## Gallus gallus Na(+)/H(+) exchange regulatory cofactor NHE-RF (SLC9A3R2)

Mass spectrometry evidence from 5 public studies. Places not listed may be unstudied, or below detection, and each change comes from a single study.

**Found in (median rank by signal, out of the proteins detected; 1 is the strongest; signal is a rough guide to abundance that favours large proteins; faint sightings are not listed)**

- bursa of Fabricius (Gallus gallus with Reticuloendotheliosis virus) | no. 1700 of 5600 (1 study)
- liver | no. 2000 of 5300 (1 study)
- brain | no. 3200 of 6300 (1 study)
- chondrogenic micromass culture | no. 3300 of 5900 (1 study)

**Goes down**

- day 15 vs day 1 of chondrogenic culture — chondrogenic micromass cultures from chicken embryonic limb bud chondroprogenitor cells — 3.2-fold (n=3)
- day 6 vs day 1 of chondrogenic culture — chondrogenic micromass cultures from chicken embryonic limb bud chondroprogenitor cells — 2.3-fold (n=3)

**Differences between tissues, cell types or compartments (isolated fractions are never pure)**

- migrasomes (collagen) vs cell body — Gallus gallus embryo cells — 1.6-fold higher (n=3)